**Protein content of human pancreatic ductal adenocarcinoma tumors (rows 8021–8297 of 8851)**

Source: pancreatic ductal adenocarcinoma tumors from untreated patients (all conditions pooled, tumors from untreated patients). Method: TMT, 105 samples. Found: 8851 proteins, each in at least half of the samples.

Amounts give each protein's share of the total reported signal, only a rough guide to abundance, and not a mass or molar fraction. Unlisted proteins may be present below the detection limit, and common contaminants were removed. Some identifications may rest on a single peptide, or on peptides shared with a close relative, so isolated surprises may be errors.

| gene | protein id | name | abundance (ppm) |
| --- | --- | --- | --- |
| CHRDL1 | Q9BU40 | Chordin-like protein 1 | 2.2 |
| PABIR1 | Q96E09 | PPP2R1A-PPP2R2A-interacting phosphatase regulator 1 | 2.2 |
| SIGLEC7 | Q9Y286 | Sialic acid-binding Ig-like lectin 7 | 2.2 |
| CDH2 | P19022 | Cadherin-2 | 2.2 |
| DUSP11 | O75319 | RNA/RNP complex-1-interacting phosphatase | 2.2 |
| NFYA | P23511 | Nuclear transcription factor Y subunit alpha | 2.2 |
| ECT2 | Q9H8V3 | Protein ECT2 | 2.2 |
| GATA6 | Q92908 | Transcription factor GATA-6 | 2.2 |
| ENSG00000254996 | ENSG00000254996 |  | 2.2 |
| FAM193B | Q96PV7 | Protein FAM193B | 2.2 |
| APLF | Q8IW19 | Aprataxin and PNK-like factor | 2.2 |
| NEDD9 | Q14511 | Enhancer of filamentation 1 | 2.2 |
| POM121C | A8CG34 | Nuclear envelope pore membrane protein POM 121C | 2.2 |
| SDHC | Q99643 | Succinate dehydrogenase cytochrome b560 subunit, mitochondrial | 2.2 |
| BLZF1 | Q9H2G9 | Golgin-45 | 2.2 |
| ACACB | O00763 | Acetyl-CoA carboxylase 2 | 2.2 |
| EAF1 | Q96JC9 | ELL-associated factor 1 | 2.2 |
| SLC25A40 | Q8TBP6 | Mitochondrial glutathione transporter SLC25A40 | 2.2 |
| SGIP1 | Q9BQI5 | SH3-containing GRB2-like protein 3-interacting protein 1 | 2.2 |
| NEFM | P07197 | Neurofilament medium polypeptide | 2.2 |
| FKBPL | Q9UIM3 | FK506-binding protein-like | 2.2 |
| ERICH1 | Q86X53 | Glutamate-rich protein 1 | 2.2 |
| CHKA | P35790 | Choline kinase alpha | 2.2 |
| NCAPD3 | P42695 | Condensin-2 complex subunit D3 | 2.2 |
| ENTPD7 | Q9NQZ7 | Ectonucleoside triphosphate diphosphohydrolase 7 | 2.2 |
| MRM1 | Q6IN84 | rRNA methyltransferase 1, mitochondrial | 2.2 |
| PILRA | Q9UKJ1 | Paired immunoglobulin-like type 2 receptor alpha | 2.2 |
| ELP5 | Q8TE02 | Elongator complex protein 5 | 2.2 |
| PNMA8B | Q9ULN7 | Paraneoplastic antigen-like protein 8B | 2.2 |
| PDGFRA | P16234 | Platelet-derived growth factor receptor alpha | 2.2 |
| CTDSP1 | Q9GZU7 | Carboxy-terminal domain RNA polymerase II polypeptide A small phosphatase 1 | 2.2 |
| TCF3 | P15923 | Transcription factor E2-alpha | 2.2 |
| PPP1R3G | B7ZBB8 | Protein phosphatase 1 regulatory subunit 3G | 2.2 |
| HMG20B | Q9P0W2 | SWI/SNF-related matrix-associated actin-dependent regulator of chromatin subfamily E member 1-related | 2.2 |
| TAF8 | Q7Z7C8 | Transcription initiation factor TFIID subunit 8 | 2.2 |
| CRACR2B | Q8N4Y2 | EF-hand calcium-binding domain-containing protein 4A | 2.2 |
| CASS4 | Q9NQ75 | Cas scaffolding protein family member 4 | 2.2 |
| SNRNP35 | Q16560 | U11/U12 small nuclear ribonucleoprotein 35 kDa protein | 2.2 |
| IGLV2-14 | P01704 | Immunoglobulin lambda variable 2-14 | 2.2 |
| IGKV1-8 | A0A0C4DH67 | Immunoglobulin kappa variable 1-8 | 2.2 |
| CABLES1 | Q8TDN4 | CDK5 and ABL1 enzyme substrate 1 | 2.2 |
| PRMT2 | P55345 | Protein arginine N-methyltransferase 2 | 2.1 |
| ZNF276 | Q8N554 | Zinc finger protein 276 | 2.1 |
| TFAP2A | P05549 | Transcription factor AP-2-alpha | 2.1 |
| STIM2 | Q9P246 | Stromal interaction molecule 2 | 2.1 |
| QPCTL | Q9NXS2 | Glutaminyl-peptide cyclotransferase-like protein | 2.1 |
| CHN1 | P15882 | N-chimaerin | 2.1 |
| PKIA | P61925 | cAMP-dependent protein kinase inhibitor alpha | 2.1 |
| BTBD1 | Q9H0C5 | BTB/POZ domain-containing protein 1 | 2.1 |
| ATP9B | O43861 | Probable phospholipid-transporting ATPase IIB | 2.1 |
| AP5S1 | Q9NUS5 | AP-5 complex subunit sigma-1 | 2.1 |
| CNST | Q6PJW8 | Consortin | 2.1 |
| DIPK1A | Q5T7M9 | Divergent protein kinase domain 1A | 2.1 |
| XPO6 | Q96QU8 | Exportin-6 | 2.1 |
| KDM5C | P41229 | Lysine-specific demethylase 5C | 2.1 |
| CIBAR1 | A1XBS5 | CBY1-interacting BAR domain-containing protein 1 | 2.1 |
| MGAM | O43451 | Maltase-glucoamylase | 2.1 |
| TP53 | P04637 | Cellular tumor antigen p53 | 2.1 |
| POT1 | Q9NUX5 | Protection of telomeres protein 1 | 2.1 |
| PPFIA2 | O75334 | Liprin-alpha-2 | 2.1 |
| SYDE2 | Q5VT97 | Rho GTPase-activating protein SYDE2 | 2.1 |
| ATG14 | Q6ZNE5 | Beclin 1-associated autophagy-related key regulator | 2.1 |
| DVL1 | O14640 | Segment polarity protein dishevelled homolog DVL-1 | 2.1 |
| FBXO11 | Q86XK2 | F-box only protein 11 | 2.1 |
| ZNF414 | Q96IQ9 | Zinc finger protein 414 | 2.1 |
| FBN2 | P35556 | Fibrillin-2 | 2.1 |
| IFT46 | Q9NQC8 | Intraflagellar transport protein 46 homolog | 2.1 |
| ASXL2 | Q76L83 | Putative Polycomb group protein ASXL2 | 2.1 |
| PIK3R6 | Q5UE93 | Phosphoinositide 3-kinase regulatory subunit 6 | 2 |
| DENND1B | Q6P3S1 | DENN domain-containing protein 1B | 2 |
| TERF1 | P54274 | Telomeric repeat-binding factor 1 | 2 |
| ZFHX3 | Q15911 | Zinc finger homeobox protein 3 | 2 |
| KIF5C | O60282 | Kinesin heavy chain isoform 5C | 2 |
| FLRT3 | Q9NZU0 | Leucine-rich repeat transmembrane protein FLRT3 | 2 |
| ADAM22 | Q9P0K1 | Disintegrin and metalloproteinase domain-containing protein 22 | 2 |
| IFT56 | A0AVF1 | Intraflagellar transport protein 56 | 2 |
| RGS12 | O14924 | Regulator of G-protein signaling 12 | 2 |
| ARMCX6 | Q7L4S7 | Protein ARMCX6 | 2 |
| MAP3K8 | P41279 | Mitogen-activated protein kinase kinase kinase 8 | 2 |
| GNPTAB | Q3T906 | N-acetylglucosamine-1-phosphotransferase subunits alpha/beta | 2 |
| MED31 | Q9Y3C7 | Mediator of RNA polymerase II transcription subunit 31 | 2 |
| KATNIP | O60303 | Katanin-interacting protein | 2 |
| ANKRD12 | Q6UB98 | Ankyrin repeat domain-containing protein 12 | 2 |
| CSNK2B | P67870 | Casein kinase II subunit beta | 2 |
| POC5 | Q8NA72 | Centrosomal protein POC5 | 2 |
| DERL2 | Q9GZP9 | Derlin-2 | 2 |
| ENSG00000142396 | ENSG00000142396 |  | 2 |
| GPRASP2 | Q96D09 | G-protein coupled receptor-associated sorting protein 2 | 2 |
| FAM83E | Q2M2I3 | Protein FAM83E | 2 |
| METRNL | Q641Q3 | Meteorin-like protein | 2 |
| ARHGEF18 | Q6ZSZ5 | Rho guanine nucleotide exchange factor 18 | 2 |
| PI15 | O43692 | Peptidase inhibitor 15 | 2 |
| NAP1L5 | Q96NT1 | Nucleosome assembly protein 1-like 5 | 2 |
| AP4M1 | O00189 | AP-4 complex subunit mu-1 | 2 |
| MEA1 | Q16626 | Male-enhanced antigen 1 | 2 |
| HBQ1 | P09105 | Hemoglobin subunit theta-1 | 2 |
| FAM171A1 | Q5VUB5 | Protein FAM171A1 | 2 |
| PEX16 | Q9Y5Y5 | Peroxisomal membrane protein PEX16 | 2 |
| PNMA2 | Q9UL42 | Paraneoplastic antigen Ma2 | 2 |
| CREG1 | O75629 | Protein CREG1 | 2 |
| CHML | P26374 | Rab proteins geranylgeranyltransferase component A 2 | 2 |
| DNAJB5 | O75953 | DnaJ homolog subfamily B member 5 | 2 |
| GIP | P09681 | Gastric inhibitory polypeptide | 2 |
| RHOQ | P17081 | Rho-related GTP-binding protein RhoQ | 2 |
| ZBTB21 | Q9ULJ3 | Zinc finger and BTB domain-containing protein 21 | 2 |
| USP32 | Q8NFA0 | Ubiquitin carboxyl-terminal hydrolase 32 | 2 |
| ZNF438 | Q7Z4V0 | Zinc finger protein 438 | 2 |
| ERG28 | Q9UKR5 | Ergosterol biosynthetic protein 28 homolog | 2 |
| STAT4 | Q14765 | Signal transducer and activator of transcription 4 | 2 |
| ADCY9 | O60503 | Adenylate cyclase type 9 | 2 |
| CCNYL1 | Q8N7R7 | Cyclin-Y-like protein 1 | 2 |
| APOBEC3F | Q8IUX4 | DNA dC->dU-editing enzyme APOBEC-3F | 2 |
| TCN2 | P20062 | Transcobalamin-2 | 2 |
| SLC38A5 | Q8WUX1 | Sodium-coupled neutral amino acid transporter 5 | 2 |
| TTC8 | Q8TAM2 | Tetratricopeptide repeat protein 8 | 2 |
| POP7 | O75817 | Ribonuclease P protein subunit p20 | 2 |
| LRRC45 | Q96CN5 | Leucine-rich repeat-containing protein 45 | 2 |
| CLK3 | P49761 | Dual specificity protein kinase CLK3 | 2 |
| PGAM2 | P15259 | Phosphoglycerate mutase 2 | 1.9 |
| VPS54 | Q9P1Q0 | Vacuolar protein sorting-associated protein 54 | 1.9 |
| SEZ6L2 | Q6UXD5 | Seizure 6-like protein 2 | 1.9 |
| MTUS2 | Q5JR59 | Microtubule-associated tumor suppressor candidate 2 | 1.9 |
| DYNC2I1 | Q8WVS4 | Cytoplasmic dynein 2 intermediate chain 1 | 1.9 |
| NSD1 | Q96L73 | Histone-lysine N-methyltransferase, H3 lysine-36 specific | 1.9 |
| RAD17 | O75943 | Cell cycle checkpoint protein RAD17 | 1.9 |
| MAP3K3 | Q99759 | Mitogen-activated protein kinase kinase kinase 3 | 1.9 |
| METTL15 | A6NJ78 | 12S rRNA N(4)-cytidine methyltransferase METTL15 | 1.9 |
| DEGS1 | O15121 | Sphingolipid delta(4)-desaturase DES1 | 1.9 |
| CBLC | Q9ULV8 | E3 ubiquitin-protein ligase CBL-C | 1.9 |
| PEG10 | Q86TG7 | Retrotransposon-derived protein PEG10 | 1.9 |
| POLI | Q9UNA4 | DNA polymerase iota | 1.9 |
| IFRD1 | O00458 | Interferon-related developmental regulator 1 | 1.9 |
| KLHL26 | Q53HC5 | Kelch-like protein 26 | 1.9 |
| DENND5B | Q6ZUT9 | DENN domain-containing protein 5B | 1.9 |
| DOP1A | Q5JWR5 | Protein DOP1A | 1.9 |
| SLC66A2 | Q8N2U9 | Solute carrier family 66 member 2 | 1.9 |
| GPBP1 | Q86WP2 | Vasculin | 1.9 |
| PREX2 | Q70Z35 | Phosphatidylinositol 3,4,5-trisphosphate-dependent Rac exchanger 2 protein | 1.9 |
| POMGNT2 | Q8NAT1 | Protein O-linked-mannose beta-1,4-N-acetylglucosaminyltransferase 2 | 1.9 |
| CILP2 | Q8IUL8 | Cartilage intermediate layer protein 2 | 1.9 |
| SLBP | Q14493 | Histone RNA hairpin-binding protein | 1.9 |
| TMEM168 | Q9H0V1 | Transmembrane protein 168 | 1.9 |
| JUN | P05412 | Transcription factor Jun | 1.9 |
| PMS1 | P54277 | PMS1 protein homolog 1 | 1.9 |
| MAN1C1 | Q9NR34 | Mannosyl-oligosaccharide 1,2-alpha-mannosidase IC | 1.9 |
| GAL3ST4 | Q96RP7 | Galactose-3-O-sulfotransferase 4 | 1.9 |
| ENTPD3 | O75355 | Ectonucleoside triphosphate diphosphohydrolase 3 | 1.9 |
| POLRMT | O00411 | DNA-directed RNA polymerase, mitochondrial | 1.9 |
| TIFA | Q96CG3 | TRAF-interacting protein with FHA domain-containing protein A | 1.9 |
| PLCXD3 | Q63HM9 | PI-PLC X domain-containing protein 3 | 1.9 |
| IGKV1-5 | P01602 | Immunoglobulin kappa variable 1-5 | 1.9 |
| SPPL2B | Q8TCT7 | Signal peptide peptidase-like 2B | 1.9 |
| TUSC2 | O75896 | Tumor suppressor candidate 2 | 1.9 |
| SDHAF1 | A6NFY7 | Succinate dehydrogenase assembly factor 1, mitochondrial | 1.9 |
| PCSK5 | Q92824 | Proprotein convertase subtilisin/kexin type 5 | 1.9 |
| RPAP2 | Q8IXW5 | Putative RNA polymerase II subunit B1 CTD phosphatase RPAP2 | 1.9 |
| GRAP | Q13588 | GRB2-related adapter protein | 1.8 |
| HNF1B | P35680 | Hepatocyte nuclear factor 1-beta | 1.8 |
| IFNGR1 | P15260 | Interferon gamma receptor 1 | 1.8 |
| DLC1 | Q96QB1 | Rho GTPase-activating protein 7 | 1.8 |
| VANGL1 | Q8TAA9 | Vang-like protein 1 | 1.8 |
| LARP6 | Q9BRS8 | La-related protein 6 | 1.8 |
| ADAT1 | Q9BUB4 | tRNA-specific adenosine deaminase 1 | 1.8 |
| ATAT1 | Q5SQI0 | Alpha-tubulin N-acetyltransferase 1 | 1.8 |
| UBXN2A | P68543 | UBX domain-containing protein 2A | 1.8 |
| VMP1 | Q96GC9 | Vacuole membrane protein 1 | 1.8 |
| DENND11 | A4D1U4 | DENN domain-containing protein 11 | 1.8 |
| CEP112 | Q8N8E3 | Centrosomal protein of 112 kDa | 1.8 |
| MYO7A | Q13402 | Unconventional myosin-VIIa | 1.8 |
| CD3G | P09693 | T-cell surface glycoprotein CD3 gamma chain | 1.8 |
| FAM180A | Q6UWF9 | Protein FAM180A | 1.8 |
| EPC2 | Q52LR7 | Enhancer of polycomb homolog 2 | 1.8 |
| BCOR | Q6W2J9 | BCL-6 corepressor | 1.8 |
| FRRS1 | Q6ZNA5 | Ferric-chelate reductase 1 | 1.8 |
| CD209 | Q9NNX6 | CD209 antigen | 1.8 |
| MOB3B | Q86TA1 | MOB kinase activator 3B | 1.8 |
| PER1 | O15534 | Period circadian protein homolog 1 | 1.8 |
| PRR36 | Q9H6K5 | Proline-rich protein 36 | 1.8 |
| LRRC14 | Q15048 | Leucine-rich repeat-containing protein 14 | 1.8 |
| C14orf119 | Q9NWQ9 | Uncharacterized protein C14orf119 | 1.8 |
| CAMKK1 | Q8N5S9 | Calcium/calmodulin-dependent protein kinase kinase 1 | 1.8 |
| MFSD1 | Q9H3U5 | Lysosomal dipeptide transporter MFSD1 | 1.8 |
| ADGRF5 | Q8IZF2 | Adhesion G protein-coupled receptor F5 | 1.8 |
| WNT2 | P09544 | Protein Wnt-2 | 1.8 |
| DEF8 | Q6ZN54 | Differentially expressed in FDCP 8 homolog | 1.8 |
| RAB11FIP4 | Q86YS3 | Rab11 family-interacting protein 4 | 1.8 |
| CNTNAP1 | P78357 | Contactin-associated protein 1 | 1.8 |
| WWP1 | Q9H0M0 | NEDD4-like E3 ubiquitin-protein ligase WWP1 | 1.8 |
| SURF2 | Q15527 | Surfeit locus protein 2 | 1.8 |
| C9orf72 | Q96LT7 | Guanine nucleotide exchange factor C9orf72 | 1.8 |
| DDO | Q99489 | D-aspartate oxidase | 1.8 |
| TMEM184C | Q9NVA4 | Transmembrane protein 184C | 1.8 |
| TIMM22 | Q9Y584 | Mitochondrial import inner membrane translocase subunit Tim22 | 1.8 |
| PTDSS2 | Q9BVG9 | Phosphatidylserine synthase 2 | 1.8 |
| USP20 | Q9Y2K6 | Ubiquitin carboxyl-terminal hydrolase 20 | 1.8 |
| DMAC1 | Q96GE9 | Distal membrane-arm assembly complex protein 1 | 1.8 |
| GLMP | Q8WWB7 | Glycosylated lysosomal membrane protein | 1.8 |
| TUSC3 | Q13454 | Dolichyl-diphosphooligosaccharide--protein glycosyltransferase subunit TUSC3 | 1.8 |
| SIK2 | Q9H0K1 | Serine/threonine-protein kinase SIK2 | 1.8 |
| ITGB1BP1 | O14713 | Integrin beta-1-binding protein 1 | 1.8 |
| FGFBP1 | Q14512 | Fibroblast growth factor-binding protein 1 | 1.8 |
| KMT2E | Q8IZD2 | Inactive histone-lysine N-methyltransferase 2E | 1.8 |
| BNIP3 | Q12983 | BCL2/adenovirus E1B 19 kDa protein-interacting protein 3 | 1.8 |
| NPRL2 | Q8WTW4 | GATOR1 complex protein NPRL2 | 1.7 |
| TDRP | Q86YL5 | Testis development-related protein | 1.7 |
| RFLNB | Q8N5W9 | Refilin-B | 1.7 |
| NPRL3 | Q12980 | GATOR1 complex protein NPRL3 | 1.7 |
| DLGAP5 | Q15398 | Disks large-associated protein 5 | 1.7 |
| ZG16B | Q96DA0 | Pancreatic adenocarcinoma up-regulated factor | 1.7 |
| CD84 | Q9UIB8 | SLAM family member 5 | 1.7 |
| TDG | Q13569 | G/T mismatch-specific thymine DNA glycosylase | 1.7 |
| NAA38 | Q9BRA0 | N-alpha-acetyltransferase 38, NatC auxiliary subunit | 1.7 |
| PIGN | O95427 | GPI ethanolamine phosphate transferase 1 | 1.7 |
| BBLN | Q9BUW7 | Bublin coiled-coil protein | 1.7 |
| ARPIN | Q7Z6K5 | Arpin | 1.7 |
| CAPN8 | A6NHC0 | Calpain-8 | 1.7 |
| CUSTOS | Q96C57 | Protein CUSTOS | 1.7 |
| SERPINI1 | Q99574 | Neuroserpin | 1.7 |
| GON4L | Q3T8J9 | GON-4-like protein | 1.7 |
| FCGR2B | P31994 | Low affinity immunoglobulin gamma Fc region receptor II-b | 1.7 |
| WDR54 | Q9H977 | WD repeat-containing protein 54 | 1.7 |
| MMP23B | O75900 | Matrix metalloproteinase-23 | 1.7 |
| AMZ2 | Q86W34 | Archaemetzincin-2 | 1.7 |
| UGT2B17 | O75795 | UDP-glucuronosyltransferase 2B17 | 1.7 |
| SPRY4 | Q9C004 | Protein sprouty homolog 4 | 1.7 |
| MARVELD2 | Q8N4S9 | MARVEL domain-containing protein 2 | 1.7 |
| CKS1B | P61024 | Cyclin-dependent kinases regulatory subunit 1 | 1.7 |
| NDUFC1 | O43677 | NADH dehydrogenase [ubiquinone] 1 subunit C1, mitochondrial | 1.7 |
| TDRKH | Q9Y2W6 | Tudor and KH domain-containing protein | 1.7 |
| CARD10 | Q9BWT7 | Caspase recruitment domain-containing protein 10 | 1.7 |
| WDR73 | Q6P4I2 | Integrator complex assembly factor WDR73 | 1.7 |
| CYP4F3 | Q08477 | Cytochrome P450 4F3 | 1.7 |
| MTNAP1 | Q9BSJ5 | Mitochondrial nucleoid-associated protein 1 | 1.7 |
| ENSG00000160404 | ENSG00000160404 |  | 1.7 |
| FNTB | P49356 | Protein farnesyltransferase subunit beta | 1.7 |
| ABHD5 | Q8WTS1 | 1-acylglycerol-3-phosphate O-acyltransferase ABHD5 | 1.7 |
| PDX1 | P52945 | Pancreas/duodenum homeobox protein 1 | 1.7 |
| MBLAC1 | A4D2B0 | Metallo-beta-lactamase domain-containing protein 1 | 1.7 |
| VWA2 | Q5GFL6 | von Willebrand factor A domain-containing protein 2 | 1.7 |
| MAN2A2 | P49641 | Alpha-mannosidase 2x | 1.7 |
| UBE2L5 | A0A1B0GUS4 | Ubiquitin-conjugating enzyme E2 L5 | 1.7 |
| PLA2G10 | O15496 | Group 10 secretory phospholipase A2 | 1.7 |
| TMPRSS15 | P98073 | Enteropeptidase | 1.7 |
| HSD11B2 | P80365 | 11-beta-hydroxysteroid dehydrogenase type 2 | 1.6 |
| PRKAA2 | P54646 | 5'-AMP-activated protein kinase catalytic subunit alpha-2 | 1.6 |
| ADCYAP1 | P18509 | Pituitary adenylate cyclase-activating polypeptide | 1.6 |
| PTPRU | Q92729 | Receptor-type tyrosine-protein phosphatase U | 1.6 |
| PPP1R3F | Q6ZSY5 | Protein phosphatase 1 regulatory subunit 3F | 1.6 |
| UQCC3 | Q6UW78 | Ubiquinol-cytochrome-c reductase complex assembly factor 3 | 1.6 |
| PLCL1 | Q15111 | Inactive phospholipase C-like protein 1 | 1.6 |
| RNF34 | Q969K3 | E3 ubiquitin-protein ligase RNF34 | 1.6 |
| HPSE | Q9Y251 | Heparanase | 1.6 |
| ATP6V1G2 | O95670 | V-type proton ATPase subunit G 2 | 1.6 |
| HAUS2 | Q9NVX0 | HAUS augmin-like complex subunit 2 | 1.6 |
| WWC1 | Q8IX03 | Protein KIBRA | 1.6 |
| RANGRF | Q9HD47 | Ran guanine nucleotide release factor | 1.6 |
| RBFA | Q8N0V3 | Putative ribosome-binding factor A, mitochondrial | 1.6 |
| RHBDD1 | Q8TEB9 | Rhomboid-related protein 4 | 1.6 |
| B3GNT3 | Q9Y2A9 | N-acetyllactosaminide beta-1,3-N-acetylglucosaminyltransferase 3 | 1.6 |
| PPDPF | Q9H3Y8 | Pancreatic progenitor cell differentiation and proliferation factor | 1.6 |
| CHSY1 | Q86X52 | Chondroitin sulfate synthase 1 | 1.6 |
| IGLV1-36 | A0A0B4J1U3 | Immunoglobulin lambda variable 1-36 | 1.6 |
| P4HTM | Q9NXG6 | Transmembrane prolyl 4-hydroxylase | 1.6 |
| RNF10 | Q8N5U6 | E3 ubiquitin-protein ligase RNF10 | 1.6 |
| KAT5 | Q92993 | Histone acetyltransferase KAT5 | 1.6 |
| DENND5A | Q6IQ26 | DENN domain-containing protein 5A | 1.6 |
| ZNF460 | Q14592 | Zinc finger protein 460 | 1.6 |
| NKIRAS1 | Q9NYS0 | NF-kappa-B inhibitor-interacting Ras-like protein 1 | 1.6 |
| GDPD1 | Q8N9F7 | Lysophospholipase D GDPD1 | 1.6 |
| FGFR1 | P11362 | Fibroblast growth factor receptor 1 | 1.6 |
| CARMIL2 | Q6F5E8 | Capping protein, Arp2/3 and myosin-I linker protein 2 | 1.6 |
| HSH2D | Q96JZ2 | Hematopoietic SH2 domain-containing protein | 1.6 |
| PI4K2B | Q8TCG2 | Phosphatidylinositol 4-kinase type 2-beta | 1.6 |
| FAM241A | Q8N8J7 | Uncharacterized protein FAM241A | 1.6 |
| ACAP3 | Q96P50 | Arf-GAP with coiled-coil, ANK repeat and PH domain-containing protein 3 | 1.6 |
| NEIL2 | Q969S2 | Endonuclease 8-like 2 | 1.5 |
| MON1A | Q86VX9 | Vacuolar fusion protein MON1 homolog A | 1.5 |